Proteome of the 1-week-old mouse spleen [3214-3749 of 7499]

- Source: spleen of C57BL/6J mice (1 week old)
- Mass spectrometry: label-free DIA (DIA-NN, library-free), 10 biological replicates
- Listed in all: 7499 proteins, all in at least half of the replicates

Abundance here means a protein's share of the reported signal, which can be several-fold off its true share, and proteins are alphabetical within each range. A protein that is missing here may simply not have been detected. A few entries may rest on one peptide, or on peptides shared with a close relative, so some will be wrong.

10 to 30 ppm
- Aars2 Alanine--tRNA ligase, mitochondrial
- Aarsd1 Alanyl-tRNA editing protein Aarsd1
- Abcd3 ATP-binding cassette sub-family D member 3
- Abcg4 ATP-binding cassette subfamily G member 4
- Abhd11 sn-1-specific diacylglycerol lipase ABHD11
- Abraxas2 BRISC complex subunit Abraxas 2
- Acad8 Isobutyryl-CoA dehydrogenase, mitochondrial
- Acadsb Short/branched chain specific acyl-CoA dehydrogenase, mitochondrial
- Acap2 Arf-GAP with coiled-coil, ANK repeat and PH domain-containing protein 2
- Acp6 Lysophosphatidic acid phosphatase type 6
- Acsbg1 Long-chain-fatty-acid--CoA ligase ACSBG1
- Acsl4 Long-chain-fatty-acid--CoA ligase 4
- Actr10 Actin-related protein 10
- Adnp Activity-dependent neuroprotector homeobox protein
- Ado 2-aminoethanethiol dioxygenase
- Aldh1a7 Aldehyde dehydrogenase, cytosolic 1
- Amfr E3 ubiquitin-protein ligase AMFR
- Anapc1 Anaphase-promoting complex subunit 1
- Anapc4 Anaphase-promoting complex subunit 4
- Anapc7 Anaphase-promoting complex subunit 7
- Ank2 Ankyrin-2
- Anln Anillin
- Ap1g2 AP-1 complex subunit gamma-like 2
- Apoh Beta-2-glycoprotein 1
- Araf Serine/threonine-protein kinase A-Raf
- Arfgap1 ADP-ribosylation factor GTPase-activating protein 1
- Arfgap3 ADP-ribosylation factor GTPase-activating protein 3
- Arfgef1 Brefeldin A-inhibited guanine nucleotide-exchange protein 1
- Arfgef2 Brefeldin A-inhibited guanine nucleotide-exchange protein 2
- Arhgap21 Rho GTPase-activating protein 21
- Arl1 ADP-ribosylation factor-like protein 1
- Arl2 ADP-ribosylation factor-like protein 2
- Armc8 Armadillo repeat-containing protein 8
- Arpin Arpin
- Asf1b Histone chaperone ASF1B
- Ash2l Set1/Ash2 histone methyltransferase complex subunit ASH2
- Asxl1 Polycomb group protein ASXL1
- Atxn2 Ataxin-2
- Aup1 Lipid droplet-regulating VLDL assembly factor AUP1
- B4galt1 Beta-1,4-galactosyltransferase 1
- Bcam Basal cell adhesion molecule
- Birc5 Baculoviral IAP repeat-containing protein 5
- Bphl Serine hydrolase BPHL
- Bpnt1 3'(2'),5'-bisphosphate nucleotidase 1
- Bsdc1 BSD domain-containing protein 1
- Btk Tyrosine-protein kinase BTK
- Btla B- and T-lymphocyte attenuator
- C5 Complement C5
- Camk1 Calcium/calmodulin-dependent protein kinase type 1
- Capn8 Calpain-8
- Carnmt1 Carnosine N-methyltransferase
- Casp1 Caspase-1
- Cbr4 3-oxoacyl-[acyl-carrier-protein] reductase
- Ccdc102a Coiled-coil domain-containing protein 102A
- Ccdc138 Coiled-coil domain-containing protein 138
- Ccdc141 Coiled-coil domain-containing protein 141
- Ccdc22 Coiled-coil domain-containing protein 22
- Cd177 CD177 antigen
- Cd34 Hematopoietic progenitor cell antigen CD34
- Cd63 CD63 antigen
- Cd79a B-cell antigen receptor complex-associated protein alpha chain
- Cd93 Complement component C1q receptor
- Cdc42bpb Serine/threonine-protein kinase MRCK beta
- Cdk5 Cyclin-dependent kinase 5
- Cdk5rap3 CDK5 regulatory subunit-associated protein 3
- Cdk7 Cyclin-dependent kinase 7
- Cdkn2aipnl CDKN2AIP N-terminal-like protein
- Cenph Centromere protein H
- Cep170 Centrosomal protein of 170 kDa
- Cep170b Centrosomal protein of 170 kDa protein B
- Cep76 Centrosomal protein of 76 kDa
- Cers2 Ceramide synthase 2
- Cert1 Ceramide transfer protein
- Cfap20 Cilia- and flagella-associated protein 20
- Chi3l1 Chitinase-3-like protein 1
- Ciao2a Cytosolic iron-sulfur assembly component 2A
- Ciao2b Cytosolic iron-sulfur assembly component 2B
- Cip2a Protein CIP2A
- Clip1 CAP-Gly domain-containing linker protein 1
- Clp1 Polyribonucleotide 5'-hydroxyl-kinase Clp1
- Cnih4 Protein cornichon homolog 4
- Cnot6l CCR4-NOT transcription complex subunit 6-like
- Cnot9 CCR4-NOT transcription complex subunit 9
- Cog5 Conserved oligomeric Golgi complex subunit 5
- Cog6 Conserved oligomeric Golgi complex subunit 6
- Col3a1 Collagen alpha-1(III) chain
- Col4a3 Collagen alpha-3(IV) chain
- Colec12 Collectin-12
- Comtd1 Catechol O-methyltransferase domain-containing protein 1
- Coq6 Ubiquinone biosynthesis monooxygenase COQ6, mitochondrial
- Coq9 Ubiquinone biosynthesis protein COQ9, mitochondrial
- Cpq Carboxypeptidase Q
- Crabp1 Cellular retinoic acid-binding protein 1
- Crebbp Histone lysine acetyltransferase CREBBP
- Cryz Quinone oxidoreductase
- Cryzl1 Quinone oxidoreductase-like protein 1
- Csnk1d Casein kinase I isoform delta
- Ctps2 CTP synthase 2
- Ctr9 RNA polymerase-associated protein CTR9 homolog
- Cwc27 Spliceosome-associated protein CWC27 homolog
- Cyfip2 Cytoplasmic FMR1-interacting protein 2
- Cyp20a1 Cytochrome P450 20A1
- Cyp2s1 Cytochrome P450 2S1
- Cyth1 Cytohesin-1
- Dap3 Small ribosomal subunit protein mS29
- Dars2 Aspartate--tRNA ligase, mitochondrial
- Dbr1 Lariat debranching enzyme
- Dbt Lipoamide acyltransferase component of branched-chain alpha-keto acid dehydrogenase complex, mitochondrial
- Dcakd Dephospho-CoA kinase domain-containing protein
- Dctn4 Dynactin subunit 4
- Ddx27 Probable ATP-dependent RNA helicase DDX27
- Desi1 Desumoylating isopeptidase 1
- Dffa DNA fragmentation factor subunit alpha
- Dguok Deoxyguanosine kinase, mitochondrial
- Dhx16 RNA helicase
- Dhx29 ATP-dependent RNA helicase DHX29
- Diablo Diablo IAP-binding mitochondrial protein
- Dido1 Death-inducer obliterator 1
- Dlgap5 Disks large-associated protein 5
- Dnaaf10 Dynein axonemal assembly factor 10
- Dnaja4 DnaJ homolog subfamily A member 4
- Dnajb2 DnaJ homolog subfamily B member 2
- Dnajc19 Mitochondrial import inner membrane translocase subunit TIM14
- Dnase2 Deoxyribonuclease-2-alpha
- Dnph1 5-hydroxymethyl-dUMP N-hydrolase
- Dock7 Dedicator of cytokinesis protein 7
- Dock9 Dedicator of cytokinesis protein 9
- Dpm3 Dolichol-phosphate mannosyltransferase subunit 3
- Dpp9 Dipeptidyl peptidase 9
- Dpy19l1 Protein C-mannosyl-transferase DPY19L1
- Dpysl4 Dihydropyrimidinase-related protein 4
- Dtx3l E3 ubiquitin-protein ligase DTX3L
- Dynll1 Dynein light chain 1, cytoplasmic
- Dysf Dysferlin
- Efemp2 EGF-containing fibulin-like extracellular matrix protein 2
- Efl1 Elongation factor-like GTPase 1
- Ehd3 EH domain-containing protein 3
- Eif2ak2 Interferon-induced, double-stranded RNA-activated protein kinase
- Eif2b1 Translation initiation factor eIF2B subunit alpha
- Eif4e2 Eukaryotic translation initiation factor 4E type 2
- Elof1 Transcription elongation factor 1 homolog
- Emc10 ER membrane protein complex subunit 10
- Emc6 ER membrane protein complex subunit 6
- Engase Cytosolic endo-beta-N-acetylglucosaminidase
- Ercc6l DNA excision repair protein ERCC-6-like
- Eri1 3'-5' exoribonuclease 1
- Exoc1 Exocyst complex component 1
- Exoc4 Exocyst complex component 4
- Exosc3 Exosome complex component RRP40
- F11r Junctional adhesion molecule A
- Fahd1 Oxaloacetate tautomerase FAHD1, mitochondrial
- Fam114a2 Protein FAM114A2
- Fam32a Protein FAM32A
- Far1 Fatty acyl-CoA reductase 1
- Fbn2 Fibrillin-2
- Fbxo22 F-box only protein 22
- Fbxo3 F-box only protein 3
- Fdxr NADPH:adrenodoxin oxidoreductase, mitochondrial
- Fhl3 Four and a half LIM domains protein 3
- Flnc Filamin-C
- Fnbp4 Formin-binding protein 4
- Frmd4a FERM domain-containing protein 4A
- Galk2 N-acetylgalactosamine kinase
- Gde1 Glycerophosphodiester phosphodiesterase 1
- Gfer FAD-linked sulfhydryl oxidase ALR
- Gins2 DNA replication complex GINS protein PSF2
- Gmppa Mannose-1-phosphate guanylyltransferase regulatory subunit alpha
- Gnaq Guanine nucleotide-binding protein G(q) subunit alpha
- Gng10 Guanine nucleotide-binding protein G(I)/G(S)/G(O) subunit gamma-10
- Gnl1 Guanine nucleotide-binding protein-like 1
- Golph3l Golgi phosphoprotein 3-like
- Golt1b Vesicle transport protein GOT1B
- Gpaa1 GPI-anchor transamidase component GPAA1
- Gpx7 Glutathione peroxidase 7
- Grap2 GRB2-related adaptor protein 2
- Grb10 Growth factor receptor-bound protein 10
- Gria2 Glutamate receptor 2
- Gsk3a Glycogen synthase kinase-3 alpha
- Gtf2a2 Transcription initiation factor IIA subunit 2
- Gtf2e2 General transcription factor IIE subunit 2
- Gtf3c4 General transcription factor 3C polypeptide 4
- Gtse1 G2 and S phase-expressed protein 1
- Gucy1b1 Guanylate cyclase soluble subunit beta-1
- Guf1 Translation factor Guf1, mitochondrial
- Guk1 Guanylate kinase
- H2-M3 Histocompatibility 2, M region locus 3
- Hddc2 5'-deoxynucleotidase HDDC2
- Heatr1 HEAT repeat-containing protein 1
- Hectd3 E3 ubiquitin-protein ligase HECTD3
- Hectd4 HECT domain E3 ubiquitin protein ligase 4
- Herc1 HECT and RLD domain-containing E3 ubiquitin protein ligase family member 1
- Hexim1 Protein HEXIM1
- Hgh1 Protein HGH1 homolog
- Hint2 Adenosine 5'-monophosphoramidase HINT2
- Hmcn1 Hemicentin-1
- Hmgcr 3-hydroxy-3-methylglutaryl-coenzyme A reductase
- Hook3 Protein Hook homolog 3
- Hsd17b11 Estradiol 17-beta-dehydrogenase 11
- Hspa2 Heat shock-related 70 kDa protein 2
- Htatip2 Protein HTATIP2
- Iba57 Iron-sulfur cluster assembly factor IBA57, mitochondrial
- Ibtk Inhibitor of Bruton tyrosine kinase
- Ifi204 Interferon-activable protein 204
- Ifih1 Interferon-induced helicase C domain-containing protein 1
- Ifitm2 Interferon-induced transmembrane protein 2
- Ift172 Intraflagellar transport protein 172 homolog
- Igkv1-110 Immunoglobulin kappa variable 1-99
- Igkv17-121 Immunoglobulin kappa variable 17-127
- Il18 Interleukin-18
- Inpp5b Type II inositol 1,4,5-trisphosphate 5-phosphatase
- IntS13 Integrator complex subunit 13
- Ints4 Integrator complex subunit 4
- Ints5 Integrator complex subunit 5
- Ipo11 Importin-11
- Isca1 Iron-sulfur cluster assembly 1 homolog, mitochondrial
- Iscu Iron-sulfur cluster assembly enzyme ISCU
- Itch E3 ubiquitin-protein ligase Itchy
- Itga2 Integrin alpha-2
- Itga8 Integrin alpha-8
- Itgal Integrin alpha-L
- Itsn2 Intersectin-2
- Kank2 KN motif and ankyrin repeat domain-containing protein 2
- Kcnab2 Voltage-gated potassium channel subunit beta-2
- Keap1 Kelch-like ECH-associated protein 1
- Kif13b Kinesin family member 13B
- Kntc1 Kinetochore-associated protein 1
- Krt18 Keratin, type I cytoskeletal 18
- Krt2 Keratin, type II cytoskeletal 2 epidermal
- Lactb2 Endoribonuclease LACTB2
- Lancl1 Glutathione S-transferase LANCL1
- Larp4 La-related protein 4
- Las1l Ribosomal biogenesis protein LAS1L
- Lclat1 Lysocardiolipin acyltransferase 1
- Ldah Lipid droplet-associated hydrolase
- Lmcd1 LIM and cysteine-rich domains protein 1
- Lmf2 Lipase maturation factor 2
- Lnpk Endoplasmic reticulum junction formation protein lunapark
- Lrba Lipopolysaccharide-responsive and beige-like anchor protein
- Lrrc20 Leucine-rich repeat-containing protein 20
- Lrrc57 Leucine-rich repeat-containing protein 57
- Lrrc8c Volume-regulated anion channel subunit LRRC8C
- Lsg1 Large subunit GTPase 1 homolog
- Ly6d Lymphocyte antigen 6D
- Man2b2 Epididymis-specific alpha-mannosidase
- Map4k4 Mitogen-activated protein kinase kinase kinase kinase 4
- Map4k5 Mitogen-activated protein kinase kinase kinase kinase 5
- Map7d1 MAP7 domain-containing protein 1
- Marchf5 E3 ubiquitin-protein ligase MARCHF5
- Marchf6 E3 ubiquitin-protein ligase MARCHF6
- Mark2 Serine/threonine-protein kinase MARK2
- Meaf6 Chromatin modification-related protein MEAF6
- Mettl16 RNA N(6)-adenosine-methyltransferase METTL16
- Mettl26 Methyltransferase-like 26
- Mettl3 N(6)-adenosine-methyltransferase catalytic subunit METTL3
- Mfn1 Mitofusin-1
- Mical1 [F-actin]-monooxygenase MICAL1
- Micall2 MICAL-like protein 2
- Mkln1 Muskelin
- Mmp9 Matrix metalloproteinase-9
- Mms19 MMS19 nucleotide excision repair protein homolog
- Mmut Methylmalonyl-CoA mutase, mitochondrial
- Mob2 MOB kinase activator 2
- Morc3 MORC family CW-type zinc finger protein 3
- Mphosph10 U3 small nucleolar ribonucleoprotein protein MPP10
- Mpi Mannose-6-phosphate isomerase
- Mprip Myosin phosphatase Rho-interacting protein
- Mrc2 C-type mannose receptor 2
- Mrpl13 Large ribosomal subunit protein uL13m
- Mrpl19 Large ribosomal subunit protein bL19m
- Mrpl2 Large ribosomal subunit protein uL2m
- Mrpl23 Large ribosomal subunit protein uL23m
- Mrpl24 Large ribosomal subunit protein uL24m
- Mrpl37 Large ribosomal subunit protein mL37
- Mrpl39 Large ribosomal subunit protein mL39
- Mrpl4 Large ribosomal subunit protein uL4m
- Mrpl40 Large ribosomal subunit protein mL40
- Mrpl41 Large ribosomal subunit protein mL41
- Mrpl43 Large ribosomal subunit protein mL43
- Mrpl44 Large ribosomal subunit protein mL44
- Mrpl45 Large ribosomal subunit protein mL45
- Mrpl49 Large ribosomal subunit protein mL49
- Mrpl53 Large ribosomal subunit protein mL53
- Mrps17 Small ribosomal subunit protein uS17m
- Mrps18b Small ribosomal subunit protein mS40
- Mrps24 Small ribosomal subunit protein uS3m
- Mrps26 Small ribosomal subunit protein mS26
- Mrps28 Small ribosomal subunit protein bS1m
- Mrps5 Small ribosomal subunit protein uS5m
- Mrps7 Small ribosomal subunit protein uS7m
- Msrb3 Methionine-R-sulfoxide reductase B3, mitochondrial
- mt-Nd3 NADH-ubiquinone oxidoreductase chain 3
- Mta3 Metastasis-associated protein MTA3
- Mtnd4 NADH-ubiquinone oxidoreductase chain 4
- Mtr Methionine synthase
- Mxra7 Matrix-remodeling-associated protein 7
- Myo7b Unconventional myosin-VIIb
- Mzb1 Marginal zone B- and B1-cell-specific protein
- Mzt2 Mitotic-spindle organizing protein 2
- Nbn Nibrin
- Ncbp3 Nuclear cap-binding protein subunit 3
- Nceh1 Neutral cholesterol ester hydrolase 1
- Nck2 Cytoplasmic protein NCK2
- Nckap1 Nck-associated protein 1
- Ncor1 Nuclear receptor corepressor 1
- Ndrg1 Protein NDRG1
- Nedd1 Protein NEDD1
- Nes Nestin
- Nfia Nuclear factor 1 A-type
- Nfkb1 Nuclear factor NF-kappa-B p105 subunit
- Ngly1 Peptide-N(4)-(N-acetyl-beta-glucosaminyl)asparagine amidase
- Nid2 Nidogen-2
- Nisch Nischarin
- Nle1 Notchless protein homolog 1
- Nln Neurolysin, mitochondrial
- Nob1 RNA-binding protein NOB1
- Nol11 Nucleolar protein 11
- Nol9 Polynucleotide 5'-hydroxyl-kinase NOL9
- Nop14 Nucleolar protein 14
- Nrbp1 Nuclear receptor-binding protein
- Nt5c3b 7-methylguanosine phosphate-specific 5'-nucleotidase
- Ntmt1 N-terminal Xaa-Pro-Lys N-methyltransferase 1
- Nubp1 Cytosolic Fe-S cluster assembly factor NUBP1
- Nudcd3 NudC domain-containing protein 3
- Nudt16 U8 snoRNA-decapping enzyme
- Nudt2 Bis(5'-nucleosyl)-tetraphosphatase [asymmetrical]
- Nufip2 FMR1-interacting protein NUFIP2
- Oard1 ADP-ribose glycohydrolase OARD1
- Orc3 Origin recognition complex subunit 3
- Osbpl9 Oxysterol-binding protein-related protein 9
- Pakap PALM2-AKAP2 fusion protein
- Pax7 Paired box protein Pax-7
- Pccb Propionyl-CoA carboxylase beta chain, mitochondrial
- Pcid2 PCI domain-containing protein 2
- Pclaf PCNA-associated factor
- Pclo Protein piccolo
- Pcyox1l Prenylcysteine oxidase 1-like
- Pcyt2 Ethanolamine-phosphate cytidylyltransferase
- Pdcd2 Programmed cell death protein 2
- Pdia5 Protein disulfide-isomerase A5
- Pdlim4 PDZ and LIM domain protein 4
- Pdxdc1 Pyridoxal-dependent decarboxylase domain-containing protein 1
- Pdxk Pyridoxal kinase
- Pecam1 Platelet endothelial cell adhesion molecule
- Pecr Peroxisomal trans-2-enoyl-CoA reductase
- Pex5 Peroxisomal targeting signal 1 receptor
- Pggt1b Geranylgeranyl transferase type-1 subunit beta
- Pgm3 Phosphoacetylglucosamine mutase
- Pigk GPI-anchor transamidase
- Pih1d1 PIH1 domain-containing protein 1
- Pip4p1 Type 1 phosphatidylinositol 4,5-bisphosphate 4-phosphatase
- Pip5k1c Phosphatidylinositol 4-phosphate 5-kinase type-1 gamma
- Pla2g4c Cytosolic phospholipase A2 gamma
- Plcb3 1-phosphatidylinositol 4,5-bisphosphate phosphodiesterase beta-3
- Plpp1 Phospholipid phosphatase 1
- Plscr1 Phospholipid scramblase 1
- Pofut1 GDP-fucose protein O-fucosyltransferase 1
- Polr2j DNA-directed RNA polymerase II subunit RPB11
- Ppa2 Inorganic pyrophosphatase 2, mitochondrial
- Ppil2 RING-type E3 ubiquitin-protein ligase PPIL2
- Ppil3 Peptidyl-prolyl cis-trans isomerase-like 3
- Ppp1r10 Serine/threonine-protein phosphatase 1 regulatory subunit 10
- Ppp1r14a Protein phosphatase 1 regulatory subunit 14A
- Ppp1r14b Protein phosphatase 1 regulatory subunit 14B
- Ppp1r18 Phostensin
- Ppp1r2 Protein phosphatase inhibitor 2
- Ppp2cb Serine/threonine-protein phosphatase 2A catalytic subunit beta isoform
- Ppp2r5a Serine/threonine-protein phosphatase 2A 56 kDa regulatory subunit alpha isoform
- Ppp4r1 Serine/threonine-protein phosphatase 4 regulatory subunit 1
- Prcc Papillary Renal Cell carcinoma (Translocation-associated)
- Prkaca cAMP-dependent protein kinase catalytic subunit alpha
- Prkca Protein kinase C alpha type
- Prmt9 Protein arginine N-methyltransferase 9
- Prrc2a Protein PRRC2A
- Prune1 Exopolyphosphatase PRUNE1
- Psme4 Proteasome activator complex subunit 4
- Ptges2 Prostaglandin E synthase 2
- Ptpn18 Tyrosine-protein phosphatase non-receptor type 18
- Ptpn21 Tyrosine-protein phosphatase non-receptor type 21
- Ptpra Receptor-type tyrosine-protein phosphatase alpha
- Ptprj Receptor-type tyrosine-protein phosphatase eta
- Pus10 tRNA pseudouridine synthase Pus10
- Pwp2 Periodic tryptophan protein 2 homolog
- Pxn Paxillin
- Q6PIU9 Uncharacterized protein FLJ45252 homolog
- Q8WUR0 Protein C19orf12 homolog
- Qrich1 Transcriptional regulator QRICH1
- Rab3gap1 Rab3 GTPase-activating protein catalytic subunit
- Rab3gap2 Rab3 GTPase-activating protein non-catalytic subunit
- Rab4b Ras-related protein Rab-4B
- Ramac RNA guanine-N7 methyltransferase activating subunit
- Rasa3 Ras GTPase-activating protein 3
- Rbms2 RNA-binding motif, single-stranded-interacting protein 2
- Rbp1 Retinol-binding protein 1
- Rbpj Recombining binding protein suppressor of hairless
- Rcl1 RNA 3'-terminal phosphate cyclase-like protein
- Rcn2 Reticulocalbin-2
- Rdh11 Retinol dehydrogenase 11
- Reln Reelin
- Rhot1 Mitochondrial Rho GTPase 1
- Rhot2 Mitochondrial Rho GTPase 2
- Ripk1 Receptor-interacting serine/threonine-protein kinase 1
- Ripk3 Receptor-interacting serine/threonine-protein kinase 3
- Rmdn3 Regulator of microtubule dynamics protein 3
- Rnf113a2 Ring finger protein 113A2
- Rnf126 E3 ubiquitin-protein ligase RNF126
- Rnf181 E3 ubiquitin-protein ligase RNF181
- Rnf2 E3 ubiquitin-protein ligase RING2
- Rngtt mRNA-capping enzyme
- Romo1 Reactive oxygen species modulator 1
- Rp2 Protein XRP2
- Rpap3 RNA polymerase II-associated protein 3
- Rpp30 Ribonuclease P protein subunit p30
- Rps19bp1 Active regulator of SIRT1
- Rras Ras-related protein R-Ras
- Rrp1b Ribosomal RNA processing protein 1 homolog B
- Rsad2 S-adenosylmethionine-dependent nucleotide dehydratase RSAD2
- RtcA RNA 3'-terminal phosphate cyclase
- Rtl5 Retrotransposon Gag-like protein 5
- Rwdd4 RWD domain-containing protein 4
- S100a16 Protein S100-A16
- Saal1 Protein SAAL1
- Sanbr SANT and BTB domain regulator of class switch recombination
- Sap130 Histone deacetylase complex subunit SAP130
- Sap30bp SAP30-binding protein
- Scaf11 SR-related CTD-associated factor 11
- Scarb1 Scavenger receptor class B member 1
- Scyl2 SCY1-like protein 2
- Sec24b Sec24-related gene family, member B (S. cerevisiae)
- Sec63 Translocation protein SEC63 homolog
- Sema4b Semaphorin-4B
- Septin10 Septin-10
- Septin6 Septin-6
- Serinc1 Serine incorporator 1
- Serpine2 Glia-derived nexin
- Siglec5 Sialic acid-binding Ig-like lectin 5
- Sis Sucrase isomaltase (alpha-glucosidase)
- Slc12a1 Solute carrier family 12 member 1
- Slc12a2 Solute carrier family 12 member 2
- Slc25a10 Mitochondrial dicarboxylate carrier
- Slc35a1 CMP-sialic acid transporter
- Slc43a3 Equilibrative nucleobase transporter 1
- Slc6a9 Sodium- and chloride-dependent glycine transporter 1
- Slc7a8 Large neutral amino acids transporter small subunit 2
- Slirp SRA stem-loop-interacting RNA-binding protein, mitochondrial
- Sltm SAFB-like transcription modulator
- Smarca2 SWI/SNF-related matrix-associated actin-dependent regulator of chromatin subfamily A member 2
- Smn1 Survival motor neuron protein
- Smtn Smoothelin
- Snf8 Vacuolar-sorting protein SNF8
- Snx17 Sorting nexin-17
- Snx18 Sorting nexin-18
- Sp1 Transcription factor Sp1
- Sp110 Sp110 nuclear body protein
- Sptlc2 Serine palmitoyltransferase 2
- Srp19 Signal recognition particle 19 kDa protein
- Stag1 Cohesin subunit SA-1
- Sting1 Stimulator of interferon genes protein
- Stk38 Serine/threonine-protein kinase 38
- Stk39 STE20/SPS1-related proline-alanine-rich protein kinase
- Strn4 Striatin-4
- Stx8 Syntaxin-8
- Sumf2 Inactive C-alpha-formylglycine-generating enzyme 2
- Suox Sulfite oxidase, mitochondrial
- Svil Supervillin
- Syap1 Synapse-associated protein 1
- Syne1 Nesprin-1
- Syne2 Nesprin-2
- Syngr1 Synaptogyrin-1
- Syngr2 Synaptogyrin-2
- Syvn1 E3 ubiquitin-protein ligase synoviolin
- Tab1 TGF-beta-activated kinase 1 and MAP3K7-binding protein 1
- Tacc3 Transforming acidic coiled-coil-containing protein 3
- Taco1 Translational activator of cytochrome c oxidase 1
- Taf15 TAF15 RNA polymerase II, TATA box binding protein (TBP)-associated factor
- Tamm41 Phosphatidate cytidylyltransferase, mitochondrial
- Tap2 Antigen peptide transporter 2
- Tbc1d10b TBC1 domain family member 10B
- Tbc1d13 TBC1 domain family member 13
- Tbc1d17 TBC1 domain family member 17
- Tcirg1 V-type proton ATPase subunit a
- Tes Testin
- Tgfb1 Transforming growth factor beta-1 proprotein
- Thg1l Probable tRNA(His) guanylyltransferase
- Thoc7 THO complex subunit 7 homolog
- Thy1 Thy-1 membrane glycoprotein
- Timm23 Mitochondrial import inner membrane translocase subunit Tim23
- Tle3 Transducin-like enhancer protein 3
- Tmem214 Transmembrane protein 214
- Toe1 Target of EGR1 protein 1
- Tom1 Target of Myb1 membrane trafficking protein
- Topbp1 DNA topoisomerase 2-binding protein 1
- Tor1aip2 Torsin-1A-interacting protein 2
- Tprg1l Tumor protein p63-regulated gene 1-like protein
- Tradd Tumor necrosis factor receptor type 1-associated DEATH domain protein
- Tssc4 U5 small nuclear ribonucleoprotein TSSC4
- Ttc38 Tetratricopeptide repeat protein 38
- Ttc4 Tetratricopeptide repeat protein 4
- Txn2 Thioredoxin, mitochondrial
- Txnl4a Thioredoxin-like protein 4A
- Uba7 Ubiquitin-like modifier-activating enzyme 7
- Ube2g1 Ubiquitin-conjugating enzyme E2 G1
- Ube2g2 Ubiquitin-conjugating enzyme E2 G2
- Ube2j1 Ubiquitin-conjugating enzyme E2 J1
- Ube2t Ubiquitin-conjugating enzyme E2 T
- Uck2 Uridine-cytidine kinase 2
- Unc93b1 Protein unc-93 homolog B1
- Uqcc2 Ubiquinol-cytochrome c reductase complex assembly factor 2
- Usp19 Ubiquitin carboxyl-terminal hydrolase 19
- Usp25 Ubiquitin carboxyl-terminal hydrolase 25
- Usp47 Ubiquitin carboxyl-terminal hydrolase 47
- Usp8 Ubiquitin carboxyl-terminal hydrolase 8
- Utrn Utrophin
- Vamp7 Vesicle-associated membrane protein 7
- Vps13c Intermembrane lipid transfer protein VPS13C
- Vps16 Vacuolar protein sorting-associated protein 16 homolog
- Vps28 Vacuolar protein sorting-associated protein 28 homolog
- Vrk3 Serine/threonine-protein kinase VRK3
- Vwf von Willebrand factor
- Wdr4 tRNA (guanine-N(7)-)-methyltransferase non-catalytic subunit WDR4
- Wdr48 WD repeat-containing protein 48
- Wdr70 WD repeat-containing protein 70
- Wdr74 WD repeat-containing protein 74
- Wfikkn2 WAP, Kazal, immunoglobulin, Kunitz and NTR domain-containing protein 2
- Wipi1 WD repeat domain phosphoinositide-interacting protein 1
- Wipi2 WD repeat domain phosphoinositide-interacting protein 2
- Wwp2 NEDD4-like E3 ubiquitin-protein ligase WWP2
- Yars2 Tyrosine--tRNA ligase, mitochondrial
- Ythdf1 YTH domain-containing family protein 1
- Zbtb8os Protein archease
- Zc3h14 Zinc finger CCCH domain-containing protein 14
- Zc3h18 Zinc finger CCCH domain-containing protein 18
- Zc3h4 Zinc finger CCCH domain-containing protein 4
- Zc3hc1 Zinc finger C3HC-type protein 1
- Zmat2 Zinc finger matrin-type protein 2
- Znf593 Zinc finger protein 593
- Znf638 Zinc finger protein 638